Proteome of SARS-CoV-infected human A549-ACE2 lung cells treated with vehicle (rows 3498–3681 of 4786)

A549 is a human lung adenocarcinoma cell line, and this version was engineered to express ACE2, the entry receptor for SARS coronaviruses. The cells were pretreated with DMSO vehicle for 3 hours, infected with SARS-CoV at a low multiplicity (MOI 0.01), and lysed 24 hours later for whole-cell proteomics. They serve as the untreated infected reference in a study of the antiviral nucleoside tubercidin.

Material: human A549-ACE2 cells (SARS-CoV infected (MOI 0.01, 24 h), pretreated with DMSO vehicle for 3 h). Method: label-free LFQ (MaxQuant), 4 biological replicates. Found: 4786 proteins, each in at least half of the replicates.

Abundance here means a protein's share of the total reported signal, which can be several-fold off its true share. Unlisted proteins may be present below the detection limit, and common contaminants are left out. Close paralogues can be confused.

MAPRE3 (Microtubule-associated protein RP/EB family member 3): 12 ppm; NT5C (5'(3')-deoxyribonucleotidase, cytosolic type): 12 ppm, detected in 3 of 4; NME3 (Nucleoside diphosphate kinase 3): 12 ppm; VARS2 (Valine--tRNA ligase, mitochondrial): 12 ppm, detected in 3 of 4; DDX55 (ATP-dependent RNA helicase DDX55): 12 ppm; VEZF1 (Vascular endothelial zinc finger 1): 12 ppm; SGPP1 (Sphingosine-1-phosphate phosphatase 1): 12 ppm; OPA3 (Optic atrophy 3 protein): 12 ppm, detected in 3 of 4; BOLA3 (BolA-like protein 3): 12 ppm; SDAD1 (Protein SDA1 homolog): 12 ppm; CDK5RAP1 (Mitochondrial tRNA methylthiotransferase CDK5RAP1): 12 ppm; PML (Protein PML): 12 ppm; RAB9A (Ras-related protein Rab-9A): 12 ppm; FAM184B (Protein FAM184B): 12 ppm, detected in 3 of 4; DMAP1 (DNA methyltransferase 1-associated protein 1): 12 ppm; YTHDF1 (YTH domain-containing family protein 1): 12 ppm; NDFIP1 (NEDD4 family-interacting protein 1): 12 ppm; USP19 (Ubiquitin carboxyl-terminal hydrolase 19): 12 ppm; C1orf122 (Uncharacterized protein C1orf122): 12 ppm; BCL10 (B-cell lymphoma/leukemia 10): 12 ppm; FAM98A (Protein FAM98A): 12 ppm, detected in 3 of 4; IMP3 (U3 small nucleolar ribonucleoprotein protein IMP3): 12 ppm; RIMOC1 (RAB7A-interacting MON1-CCZ1 complex subunit 1): 12 ppm; GNL1 (Guanine nucleotide-binding protein-like 1): 12 ppm.
AGPAT5 (1-acyl-sn-glycerol-3-phosphate acyltransferase epsilon): 12 ppm; GPN1 (GPN-loop GTPase 1): 12 ppm; MGMT (Methylated-DNA--protein-cysteine methyltransferase): 12 ppm; MAPK3 (Mitogen-activated protein kinase 3): 12 ppm; DNAJC21 (DnaJ homolog subfamily C member 21): 12 ppm; TMEM30A (Cell cycle control protein 50A): 12 ppm; SMARCA2 (SWI/SNF-related matrix-associated actin-dependent regulator of chromatin subfamily A member 2): 12 ppm; QTRT1 (Queuine tRNA-ribosyltransferase catalytic subunit 1): 12 ppm; FAM177A1 (Protein FAM177A1): 12 ppm, detected in 3 of 4; BPHL (Serine hydrolase BPHL): 12 ppm; SPG21 (Maspardin): 12 ppm; NIPSNAP3A (Protein NipSnap homolog 3A): 12 ppm; PACSIN3 (Protein kinase C and casein kinase substrate in neurons protein 3): 12 ppm; MID1IP1 (Mid1-interacting protein 1): 12 ppm; UTP11 (Probable U3 small nucleolar RNA-associated protein 11): 12 ppm; URI1 (Unconventional prefoldin RPB5 interactor 1): 12 ppm; RIOK2 (Serine/threonine-protein kinase RIO2): 12 ppm; CYP2S1 (Cytochrome P450 2S1): 12 ppm; COQ3 (Ubiquinone biosynthesis O-methyltransferase, mitochondrial): 12 ppm; JAGN1 (Protein jagunal homolog 1): 11 ppm; AARS2 (Alanine--tRNA ligase, mitochondrial): 11 ppm; COG4 (Conserved oligomeric Golgi complex subunit 4): 11 ppm; TRIM32 (E3 ubiquitin-protein ligase TRIM32): 11 ppm, detected in 3 of 4; STK38 (Serine/threonine-protein kinase 38): 11 ppm.
TRIM5 (Tripartite motif-containing protein 5): 11 ppm, detected in 2 of 4; TMEM41B (Transmembrane protein 41B): 11 ppm, detected in 3 of 4; PRRC2B (Protein PRRC2B): 11 ppm; ETNK1 (Ethanolamine kinase 1): 11 ppm; CDK7 (Cyclin-dependent kinase 7): 11 ppm; VPS25 (Vacuolar protein-sorting-associated protein 25): 11 ppm; QRSL1 (Glutamyl-tRNA(Gln) amidotransferase subunit A, mitochondrial): 11 ppm; NSUN4 (5-cytosine rRNA methyltransferase NSUN4): 11 ppm; NOP9 (Nucleolar protein 9): 11 ppm; GTF2E2 (Transcription initiation factor IIE subunit beta): 11 ppm; MRGBP (MRG/MORF4L-binding protein): 11 ppm; NXT1/NXT2 (NTF2-related export protein 1): 11 ppm; FAM169A (Soluble lamin-associated protein of 75 kDa): 11 ppm; SNF8 (Vacuolar-sorting protein SNF8): 11 ppm, detected in 3 of 4; CMC4 (Cx9C motif-containing protein 4): 11 ppm; EML2 (Echinoderm microtubule-associated protein-like 2): 11 ppm; CNOT10 (CCR4-NOT transcription complex subunit 10): 11 ppm; KIF3B (Kinesin-like protein KIF3B): 11 ppm; P3H4 (Endoplasmic reticulum protein SC65): 11 ppm; NUDT19 (Acyl-coenzyme A diphosphatase NUDT19): 11 ppm; MAD2L1 (Mitotic spindle assembly checkpoint protein MAD2A): 11 ppm; AFF4 (AF4/FMR2 family member 4): 11 ppm; CSTF2T (Cleavage stimulation factor subunit 2 tau variant): 11 ppm; POFUT1 (GDP-fucose protein O-fucosyltransferase 1): 11 ppm.
RAB3D (Ras-related protein Rab-3D): 11 ppm; RNF113A (E3 ubiquitin-protein ligase RNF113A): 11 ppm; MSRA (Mitochondrial peptide methionine sulfoxide reductase): 11 ppm; CDC25B (M-phase inducer phosphatase 2): 11 ppm, detected in 3 of 4; SLC38A1 (Sodium-coupled neutral amino acid symporter 1): 11 ppm; ITCH (E3 ubiquitin-protein ligase Itchy homolog): 11 ppm; TMEM209 (Transmembrane protein 209): 11 ppm; ISCA2 (Iron-sulfur cluster assembly 2 homolog, mitochondrial): 11 ppm; SAMD4B (Protein Smaug homolog 2): 11 ppm; ARHGAP21 (Rho GTPase-activating protein 21): 11 ppm; KIF3A (Kinesin-like protein KIF3A): 11 ppm; TAB1 (TGF-beta-activated kinase 1 and MAP3K7-binding protein 1): 11 ppm; VPS45 (Vacuolar protein sorting-associated protein 45): 11 ppm; CHAF1B (Chromatin assembly factor 1 subunit B): 11 ppm; NMRAL1 (NmrA-like family domain-containing protein 1): 11 ppm; OSBPL8 (Oxysterol-binding protein-related protein 8): 11 ppm; CRELD2 (Protein disulfide isomerase CRELD2): 11 ppm; PHRF1 (PHD and RING finger domain-containing protein 1): 11 ppm; POLR2I (DNA-directed RNA polymerase II subunit RPB9): 11 ppm; VPS53 (Vacuolar protein sorting-associated protein 53 homolog): 11 ppm; DPH5 (Diphthine methyl ester synthase): 11 ppm; SENP3 (Sentrin-specific protease 3): 11 ppm, detected in 3 of 4; HSPA13 (Heat shock 70 kDa protein 13): 11 ppm; GPD1L (Glycerol-3-phosphate dehydrogenase 1-like protein): 11 ppm.
MRPL28 (Large ribosomal subunit protein bL28m): 11 ppm; PGM2L1 (Glucose 1,6-bisphosphate synthase): 11 ppm, detected in 3 of 4; FMNL2 (Formin-like protein 2): 11 ppm, detected in 3 of 4; PPIL4 (Peptidyl-prolyl cis-trans isomerase-like 4): 11 ppm; POLA2 (DNA polymerase alpha subunit B): 11 ppm; RAPH1 (Ras-associated and pleckstrin homology domains-containing protein 1): 11 ppm; GEMIN4 (Gem-associated protein 4): 11 ppm; HAVCR1 (Hepatitis A virus cellular receptor 1): 11 ppm; RNASEH2C (Ribonuclease H2 subunit C): 11 ppm; EML3 (Echinoderm microtubule-associated protein-like 3): 11 ppm; DIAPH2 (Protein diaphanous homolog 2): 11 ppm; HINT3 (Adenosine 5'-monophosphoramidase HINT3): 11 ppm; NDUFB6 (NADH dehydrogenase [ubiquinone] 1 beta subcomplex subunit 6): 11 ppm, detected in 2 of 4; VPS13A (Intermembrane lipid transfer protein VPS13A): 11 ppm; POLD3 (DNA polymerase delta subunit 3): 11 ppm; GGA2 (ADP-ribosylation factor-binding protein GGA2): 11 ppm; MEAK7 (MTOR-associated protein MEAK7): 11 ppm; RBMS1 (RNA-binding motif, single-stranded-interacting protein 1): 11 ppm; RAB22A (Ras-related protein Rab-22A): 11 ppm; ITPRIP (Inositol 1,4,5-trisphosphate receptor-interacting protein): 11 ppm; ARAP1 (Arf-GAP with Rho-GAP domain, ANK repeat and PH domain-containing protein 1): 11 ppm; DUS3L (tRNA-dihydrouridine(47) synthase [NAD(P)(+)]-like): 11 ppm; ZNF346 (Zinc finger protein 346): 11 ppm; TCAF1 (TRPM8 channel-associated factor 1): 11 ppm.
STX16 (Syntaxin-16): 11 ppm, detected in 3 of 4; CRIM1 (Cysteine-rich motor neuron 1 protein): 11 ppm; GPRC5C (G-protein coupled receptor family C group 5 member C): 11 ppm; FASTKD2 (FAST kinase domain-containing protein 2, mitochondrial): 11 ppm; NCOA3 (Nuclear receptor coactivator 3): 11 ppm; GABPA (GA-binding protein alpha chain): 11 ppm; PITHD1 (PITH domain-containing protein 1): 11 ppm; MRPS30 (Large ribosomal subunit protein mL65): 11 ppm; LEO1 (RNA polymerase-associated protein LEO1): 11 ppm; FAM120C (Constitutive coactivator of PPAR-gamma-like protein 2): 11 ppm; EPN2 (Epsin-2): 11 ppm; PSME4 (Proteasome activator complex subunit 4): 11 ppm; TOR1B (Torsin-1B): 11 ppm; ZDHHC13 (Palmitoyltransferase ZDHHC13): 11 ppm; CMIP (C-Maf-inducing protein): 11 ppm; DCTN5 (Dynactin subunit 5): 11 ppm; C1orf174 (UPF0688 protein C1orf174): 11 ppm; MTERF3 (Transcription termination factor 3, mitochondrial): 11 ppm; ASCC3 (Activating signal cointegrator 1 complex subunit 3): 10 ppm; MRPL2 (Large ribosomal subunit protein uL2m): 10 ppm; THG1L (Probable tRNA(His) guanylyltransferase): 10 ppm; CDK13 (Cyclin-dependent kinase 13): 10 ppm; IWS1 (Protein IWS1 homolog): 10 ppm; TOR3A (Torsin-3A): 10 ppm.
ARMC10 (Armadillo repeat-containing protein 10): 10 ppm; AGL (Glycogen debranching enzyme): 10 ppm; RPS19BP1 (Active regulator of SIRT1): 10 ppm; KDM1A (Lysine-specific histone demethylase 1A): 10 ppm; PPT1 (Palmitoyl-protein thioesterase 1): 10 ppm; AGO2 (Protein argonaute-2): 10 ppm; COPRS (Coordinator of PRMT5 and differentiation stimulator): 10 ppm; TBC1D17 (TBC1 domain family member 17): 10 ppm, detected in 3 of 4; KIN (DNA/RNA-binding protein KIN17): 10 ppm; RABGEF1 (Rab5 GDP/GTP exchange factor): 10 ppm; ZZEF1 (Zinc finger ZZ-type and EF-hand domain-containing protein 1): 10 ppm, detected in 3 of 4; ABTB3 (Ankyrin repeat- and BTB/POZ domain-containing protein 3): 10 ppm; TOR1A (Torsin-1A): 10 ppm, detected in 3 of 4; FXYD2 (Sodium/potassium-transporting ATPase subunit gamma): 10 ppm; NUP58 (Nucleoporin p58/p45): 10 ppm; GATB (Glutamyl-tRNA(Gln) amidotransferase subunit B, mitochondrial): 10 ppm; TAPBP (Tapasin): 10 ppm; HTT (Huntingtin): 10 ppm; SCML2 (Sex comb on midleg-like protein 2): 10 ppm; FLCN (Folliculin): 10 ppm; COG7 (Conserved oligomeric Golgi complex subunit 7): 10 ppm; SYVN1 (E3 ubiquitin-protein ligase synoviolin): 10 ppm, detected in 3 of 4; EMC3 (ER membrane protein complex subunit 3): 10 ppm; RANBP9 (Ran-binding protein 9): 10 ppm.
ARHGEF11 (Rho guanine nucleotide exchange factor 11): 10 ppm; NUDT9 (ADP-ribose pyrophosphatase, mitochondrial): 10 ppm; MECP2 (Methyl-CpG-binding protein 2): 10 ppm; CNPY4 (Protein canopy homolog 4): 10 ppm; SLC35E1 (Solute carrier family 35 member E1): 10 ppm; MAZ (Myc-associated zinc finger protein): 10 ppm; SLC4A7 (Sodium bicarbonate cotransporter 3): 10 ppm; MRTFB (Myocardin-related transcription factor B): 10 ppm; TIMELESS (Protein timeless homolog): 10 ppm; ZFAND6 (AN1-type zinc finger protein 6): 10 ppm; NOA1 (Nitric oxide-associated protein 1): 10 ppm; COMMD1 (COMM domain-containing protein 1): 10 ppm, detected in 3 of 4; DUSP12 (Dual specificity protein phosphatase 12): 10 ppm; WDR46 (WD repeat-containing protein 46): 10 ppm; EPHB2 (Ephrin type-B receptor 2): 10 ppm; LDAH (Lipid droplet-associated hydrolase): 10 ppm.